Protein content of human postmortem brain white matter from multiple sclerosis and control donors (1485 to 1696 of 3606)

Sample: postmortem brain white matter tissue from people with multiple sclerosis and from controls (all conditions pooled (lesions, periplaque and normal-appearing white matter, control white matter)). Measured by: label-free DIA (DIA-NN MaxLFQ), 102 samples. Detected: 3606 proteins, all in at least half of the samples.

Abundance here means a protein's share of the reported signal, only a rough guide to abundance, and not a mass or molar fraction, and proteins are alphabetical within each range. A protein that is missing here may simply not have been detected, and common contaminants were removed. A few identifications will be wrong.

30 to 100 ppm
* Abl interactor 2 (ABI2)
* Actin-binding LIM protein 2 (ABLIM2)
* Active breakpoint cluster region-related protein (ABR)
* Complex I assembly factor ACAD9, mitochondrial (ACAD9)
* Short-chain specific acyl-CoA dehydrogenase, mitochondrial (ACADS)
* Acyl-CoA-binding domain-containing protein 7 (ACBD7)
* Long-chain-fatty-acid--CoA ligase 6 (ACSL6)
* N(4)-(beta-N-acetylglucosaminyl)-L-asparaginase (AGA)
* 1-acyl-sn-glycerol-3-phosphate acyltransferase gamma (AGPAT3)
* Angiotensinogen (AGT)
* Allograft inflammatory factor 1 (AIF1)
* Aldo-keto reductase family 1 member C2 (AKR1C2)
* Centrosome-associated protein ALMS1 (ALMS1)
* APC membrane recruitment protein 2 (AMER2)
* AP-1 complex subunit mu-1 (AP1M1)
* Amyloid beta precursor like protein 1 (APLP1)
* ADP-ribosylation factor 4 (ARF4)
* Rho guanine nucleotide exchange factor 2 (ARHGEF2)
* Atlastin-2 (ATL2)
* ATP synthase F(0) complex subunit j, mitochondrial (ATP5MJ)
* V-type proton ATPase subunit D (ATP6V1D)
* Phospholipid-transporting ATPase IA (ATP8A1)
* Bisphosphoglycerate mutase (BPGM)
* Complement C1q subcomponent subunit C (C1QC)
* Calcium/calmodulin-dependent protein kinase type 1D (CAMK1D)
* Calcium/calmodulin-dependent protein kinase type IV (CAMK4)
* Calpastatin (CAST)
* Cyclin-Y (CCNY)
* CD151 antigen (CD151)
* Cyclin-dependent kinase 5 (CDK5)
* Ceramide synthase 1 (CERS1)
* MICOS complex subunit MIC19 (CHCHD3)
* Charged multivesicular body protein 4b (CHMP4B)
* CDGSH iron-sulfur domain-containing protein 2 (CISD2)
* CAP-Gly domain-containing linker protein 2 (CLIP2)
* UMP-CMP kinase 2, mitochondrial (CMPK2)
* Collagen alpha-2(VI) chain (COL6A2)
* COP9 signalosome complex subunit 2 (COPS2)
* COP9 signalosome complex subunit 3 (COPS3)
* COP9 signalosome complex subunit 5 (COPS5)
* Complexin-2 (CPLX2)
* Casein kinase II subunit alpha (CSNK2A1)
* C-terminal-binding protein 1 (CTBP1)
* Cathepsin Z (CTSZ)
* NADH-cytochrome b5 reductase 2 (CYB5R2)
* NADPH oxidase 2 (CYBB)
* DCN1-like protein 1 (DCUN1D1)
* ATP-dependent RNA helicase DDX19A (DDX19A)
* Dihydrolipoyl dehydrogenase, mitochondrial (DLD)
* DnaJ homolog subfamily B member 2 (DNAJB2)
* Dipeptidyl peptidase 3 (DPP3)
* Dynein light chain Tctex-type 3 (DYNLT3)
* Enoyl-CoA delta isomerase 1, mitochondrial (ECI1)
* Eukaryotic translation initiation factor 3 subunit A (EIF3A)
* Eukaryotic translation initiation factor 4B (EIF4B)
* Eukaryotic translation initiation factor 4E (EIF4E)
* Bifunctional glutamate/proline--tRNA ligase (EPRS1)
* Extended synaptotagmin-1 (ESYT1)
* Phenylalanine--tRNA ligase beta subunit (FARSB)
* Ubiquitin-like FUBI-ribosomal protein eS30 fusion protein (FAU)
* NADPH:adrenodoxin oxidoreductase, mitochondrial (FDXR)
* Peptidyl-prolyl cis-trans isomerase FKBP3 (FKBP3)
* Glutamate carboxypeptidase 2 (FOLH1)
* Far upstream element-binding protein 1 (FUBP1)
* RNA-binding protein FXR1 (FXR1)
* Trifunctional purine biosynthetic protein adenosine-3 (GART)
* Gephyrin (GPHN)
* Eukaryotic peptide chain release factor GTP-binding subunit ERF3A (GSPT1)
* Glutathione S-transferase kappa 1 (GSTK1)
* Glutathione S-transferase Mu 1 (GSTM1)
* Maleylacetoacetate isomerase (GSTZ1)
* Histone H1.10 (H1-10)
* HLA class I histocompatibility antigen, B alpha chain (HLA-B)
* (3R)-3-hydroxyacyl-CoA dehydrogenase (HSD17B8)
* Putative hydroxypyruvate isomerase (HYI)
* Immunoglobulin heavy variable 3-30 (IGHV3-30/IGHV3-30-5)
* Inositol polyphosphate 1-phosphatase (INPP1)
* Importin-7 (IPO7)
* IQ motif and SEC7 domain-containing protein 1 (IQSEC1)
* Immunity-related GTPase family Q protein (IRGQ)
* Jupiter microtubule associated homolog 1 (JPT1)
* Lysine--tRNA ligase (KARS1)
* Kinesin-like protein KIF1A (KIF1A)
* Kinesin-like protein KIF21A (KIF21A)
* Kynurenine--oxoglutarate transaminase 1 (KYAT1)
* Trans-3-hydroxy-L-proline dehydratase (L3HYPDH)
* Laminin subunit gamma-1 (LAMC1)
* Lysosome-associated membrane glycoprotein 1 (LAMP1)
* Ragulator complex protein LAMTOR1 (LAMTOR1)
* Ragulator complex protein LAMTOR2 (LAMTOR2)
* Leucine carboxyl methyltransferase 1 (LCMT1)
* Leucine-rich glioma-inactivated protein 1 (LGI1)
* Prolow-density lipoprotein receptor-related protein 1 (LRP1)
* U6 snRNA-associated Sm-like protein LSm2 (LSM2)
* U6 snRNA-associated Sm-like protein LSm3 (LSM3)
* Lysophospholipase-like protein 1 (LYPLAL1)
* Protein LZIC (LZIC)
* Microtubule-associated protein 1S (MAP1S)
* Muscleblind-like protein 1 (MBNL1)
* Methyl-CpG-binding protein 2 (MECP2)
* Enoyl-[acyl-carrier-protein] reductase, mitochondrial (MECR)
* Migration and invasion enhancer 1 (MIEN1)
* MOB kinase activator 1B (MOB1B/MOB1A)
* ATP synthase F(0) complex subunit 8 (MT-ATP8)
* Methionine synthase (MTR)
* Myeloid-derived growth factor (MYDGF)
* Myelin expression factor 2 (MYEF2)
* MYG1 exonuclease (MYG1)
* NEDD8-activating enzyme E1 regulatory subunit (NAE1)
* Protein NDRG4 (NDRG4)
* NADH dehydrogenase [ubiquinone] 1 beta subcomplex subunit 11, mitochondrial (NDUFB11)
* NADH dehydrogenase [ubiquinone] iron-sulfur protein 5 (NDUFS5)
* NADH dehydrogenase [ubiquinone] iron-sulfur protein 7, mitochondrial (NDUFS7)
* Adaptin ear-binding coat-associated protein 2 (NECAP2)
* Nestin (NES)
* Nidogen-2 (NID2)
* Nucleolar protein 3 (NOL3)
* RNA-binding protein Nova-2 (NOVA2)
* Neuroplastin (NPTN)
* Uridine diphosphate glucose pyrophosphatase NUDT14 (NUDT14)
* Bis(5'-nucleosyl)-tetraphosphatase [asymmetrical] (NUDT2)
* Alpha-1-acid glycoprotein 1 (ORM1)
* P2X purinoceptor 7 (P2RX7)
* Proliferation-associated protein 2G4 (PA2G4)
* Serine/threonine-protein kinase PAK 2 (PAK2)
* Protein PBDC1 (PBDC1)
* Dual specificity calcium/calmodulin-dependent 3',5'-cyclic nucleotide phosphodiesterase 1C (PDE1C)
* Pyruvate dehydrogenase protein X component, mitochondrial (PDHX)
* Peflin (PEF1)
* PEX5-related protein (PEX5L)
* Prefoldin subunit 5 (PFDN5)
* Peptidase inhibitor 16 (PI16)
* Phosphatidylinositol 4-kinase type 2-alpha (PI4K2A)
* Plasminogen receptor (KT) (PLGRKT)
* Plexin-B2 (PLXNB2)
* Patatin-like phospholipase domain-containing protein 6 (PNPLA6)
* Protein phosphatase 1B (PPM1B)
* Serine/threonine-protein phosphatase 5 (PPP5C)
* Prolyl endopeptidase-like (PREPL)
* cAMP-dependent protein kinase type II-beta regulatory subunit (PRKAR2B)
* Protein arginine N-methyltransferase 5 (PRMT5)
* Phosphoribosyltransferase domain-containing protein 1 (PRTFDC1)
* Proteasome subunit alpha type-3 (PSMA3)
* Proteasome subunit beta type-3 (PSMB3)
* Proteasome subunit beta type-6 (PSMB6)
* 26S proteasome regulatory subunit 4 (PSMC1)
* 26S proteasome regulatory subunit 6B (PSMC4)
* 26S proteasome regulatory subunit 10B (PSMC6)
* 26S proteasome non-ATPase regulatory subunit 10 (PSMD10)
* 26S proteasome non-ATPase regulatory subunit 13 (PSMD13)
* 26S proteasome non-ATPase regulatory subunit 3 (PSMD3)
* 26S proteasome non-ATPase regulatory subunit 5 (PSMD5)
* Receptor-type tyrosine-protein phosphatase alpha (PTPRA)
* Nicotinate-nucleotide pyrophosphorylase [carboxylating] (QPRT)
* Ras-related protein Rab-13 (RAB13)
* Ras-related protein Rab-39B (RAB39B)
* Rab GTPase-binding effector protein 1 (RABEP1)
* Geranylgeranyl transferase type-2 subunit alpha (RABGGTA)
* Serine hydrolase RBBP9 (RBBP9)
* Reticulocalbin-2 (RCN2)
* N-acylglucosamine 2-epimerase (RENBP)
* Regulator of microtubule dynamics protein 3 (RMDN3)
* Rho-associated protein kinase 2 (ROCK2)
* Large ribosomal subunit protein uL13 (RPL13A)
* Large ribosomal subunit protein eL21 (RPL21)
* Large ribosomal subunit protein eL34 (RPL34)
* Large ribosomal subunit protein uL29 (RPL35)
* Large ribosomal subunit protein P2 (RPLP2)
* Small ribosomal subunit protein uS15 (RPS13)
* Small ribosomal subunit protein uS11 (RPS14)
* Small ribosomal subunit protein uS8 (RPS15A)
* Small ribosomal subunit protein eS19 (RPS19)
* Small ribosomal subunit protein eS24 (RPS24)
* Protein S100-A1 (S100A1)
* Ribosome maturation protein SBDS (SBDS)
* Selenocysteine lyase (SCLY)
* Protein transport protein Sec23A (SEC23A)
* Splicing factor 3B subunit 3 (SF3B3)
* Endophilin-B1 (SH3GLB1)
* Serine hydroxymethyltransferase, mitochondrial (SHMT2)
* Long-chain fatty acid transport protein 1 (SLC27A1)
* Sorting nexin-27 (SNX27)
* Sortilin (SORT1)
* SPARC (SPARC)
* Serine/arginine-rich splicing factor 1 (SRSF1)
* Signal transducing adapter molecule 1 (STAM)
* Syntaxin-binding protein 3 (STXBP3)
* Transgelin (TAGLN)
* Transport and Golgi organization protein 2 homolog (TANGO2)
* TBC1 domain family member 9B (TBC1D9B)
* Tubulin-specific chaperone C (TBCC)
* Tight junction protein 1 (TJP1)
* Transmembrane protein 43 (TMEM43)
* TOM1-like protein 2 (TOM1L2)
* Translocator protein (TSPO)
* Twinfilin-1 (TWF1)
* Ubiquilin-2 (UBQLN2)
* Ubiquilin-4 (UBQLN4)
* Ubiquitin recognition factor in ER-associated degradation protein 1 (UFD1)
* Ubiquitin carboxyl-terminal hydrolase 15 (USP15)
* Utrophin (UTRN)
* Protein VAC14 homolog (VAC14)
* Vesicle-associated membrane protein 1 (VAMP1)
* Vesicle-associated membrane protein 3 (VAMP3)
* Valine--tRNA ligase (VARS1)
* Vacuolar protein sorting-associated protein 26B (VPS26B)
* Vacuolar protein sorting-associated protein VTA1 homolog (VTA1)
* von Willebrand factor A domain-containing protein 5A (VWA5A)
* Serine/threonine-protein kinase WNK1 (WNK1)
* Xaa-Pro aminopeptidase 1 (XPNPEP1)
* Exportin-T (XPOT)
* Zyxin (ZYX)